## ETFRF1, Electron transfer flavoprotein regulatory factor 1, Sus scrofa

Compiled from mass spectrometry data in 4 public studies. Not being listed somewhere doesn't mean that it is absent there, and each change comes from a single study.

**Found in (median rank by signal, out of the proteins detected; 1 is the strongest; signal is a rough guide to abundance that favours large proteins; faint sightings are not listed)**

  heart left ventricle | no. 1100 of 3500 (1 study)
  longissimus dorsi muscle | no. 3300 of 5100 (1 study)
  liver | no. 3700 of 5600 (1 study)
  pancreas | no. 4600 of 6900 (1 study)